Title: Escherichia coli dctA, Aerobic C4-dicarboxylate transport protein [P0A830]

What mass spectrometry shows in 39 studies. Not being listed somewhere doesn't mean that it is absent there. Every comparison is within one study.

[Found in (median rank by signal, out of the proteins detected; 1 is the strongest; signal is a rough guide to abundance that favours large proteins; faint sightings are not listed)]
biofilm [no. 820 of 2100 (2 studies, 640 to 1000)]
cultured cells (Escherichia coli with Piromyces finnis) [no. 720 of 1600 (1 study)]
cultured cells [no. 800 of 1900 (29 studies, middle half 490 to 1000)]
cultured cells (Escherichia coli with Escherichia virus T7) [no. 1600 of 2700 (1 study)]

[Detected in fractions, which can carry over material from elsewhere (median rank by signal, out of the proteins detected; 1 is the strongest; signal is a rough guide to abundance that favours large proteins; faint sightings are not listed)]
cultured cells, inclusion bodies [no. 90 of 1100 (1 study)]
cultured cells, insoluble fraction [no. 200 of 1900 (1 study)]
cultured cells, membrane vesicles, gradient fraction 4 [no. 270 of 2000 (1 study)]
cultured cells, membrane vesicles, gradient fraction 3 [no. 250 of 1600 (1 study)]
cultured cells, membrane vesicles, gradient fraction 2 [no. 180 of 760 (1 study)]
cultured cells, Tris/Triton X-100-soluble fraction [no. 200 of 820 (1 study)]
cultured cells, membrane vesicles, gradient fraction 5 [no. 320 of 2000 (1 study)]
cultured cells, protein aggregates [no. 360 of 2400 (1 study)]
cultured cells, membrane vesicles, gradient fraction 6 [no. 390 of 2000 (1 study)]
cultured cells, membranes [no. 380 of 1600 (2 studies, 300 to 460)]
cultured cells, membrane vesicles, gradient fraction 7 [no. 470 of 2000 (1 study)]
cultured cells, membrane vesicles, gradient fraction 11 [no. 540 of 1900 (1 study)]

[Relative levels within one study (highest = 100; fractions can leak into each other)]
fractions of cultured cells: membrane vesicles, gradient fraction 4 100, membrane vesicles, gradient fraction 3 92, membrane vesicles, gradient fraction 5 76, membrane vesicles, gradient fraction 2 67, down to membrane vesicles 28
fractions of cultured cells: Tris/Triton X-100-soluble fraction 100, Tris/SDS-soluble fraction 64

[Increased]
biofilms of Escherichia coli strain Ec223; TMN vs water control: 2.4x (n=4)
Escherichia coli MG1655 cells grown in LB; dnaKJ deletion vs wild type: 1.5x (n=2)
Escherichia coli K-12 MG1655 cells grown in Gutnick minimal medium and nitrogen-starved for 24 h; hfq deletion vs wild type: 3.2x (n=3)
Escherichia coli BW25113 cells grown anaerobically in LB with nitrate; mnmA deletion vs wild type: 2.5x (n=3)

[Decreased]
Escherichia coli cells; pta mutant vs wild type: 2.1x (n=3)
Escherichia coli K-12 cells; valine added vs no addition, editing-deficient IleRS with clpB deletion: 2x (n=4)
Escherichia coli K-12 cells growing in LB; 90 min outgrowth vs stationary phase (0 min): 4.1x (n=2)
Escherichia coli ATCC 25922 grown to early stationary phase in Mueller-Hinton broth; nitroxoline-resistant mutant M1 vs wild type: 4x (n=4)
Escherichia coli ATCC 25922 grown to early stationary phase in Mueller-Hinton broth; nitroxoline-resistant mutant M7 vs wild type: 3x (n=4)
Escherichia coli ATCC 25922 grown to early stationary phase in Mueller-Hinton broth; nitroxoline-resistant mutant M10 vs wild type: 6.3x (n=4)
Escherichia coli K-12 MG1655 cultures; lon E240K suppressor vs rnpA49 parent, both at 30 C: 2x (n=2)
Escherichia coli K-12 MG1655 cultures; lon E240K suppressor vs rnpA49 parent, both at 40 C: 3.4x (n=2)
Escherichia coli K-12 MG1655 cultures; 5x rnpA49 amplification vs rnpA49 parent, both at 40 C: 2.4x (n=2)
Escherichia coli BW25113 cells grown anaerobically in LB with nitrate; tusA deletion vs wild type: 1.6x (n=3)
Escherichia coli ATCC 25922 cells grown in LB to early stationary phase; corramycin (0.125x MIC) vs DMSO: 3.7x (n=4)
engineered formatotrophic Escherichia coli K4 strains carrying the mevalonate pathway plasmid; K4M* strain vs K4e parental strain, during mevalonate production: 2.3x (n=4)

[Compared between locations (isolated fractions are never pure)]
Escherichia coli K-12 MG1655 cells grown in LB to early stationary phase; Tris/Triton X-100-soluble fraction vs Tris-soluble fraction: quantified only in Triton-soluble (n=3)
Escherichia coli K-12 MG1655 cells grown in LB to early stationary phase; Tris/SDS-soluble fraction vs Tris-soluble fraction: quantified only in SDS-soluble (n=3)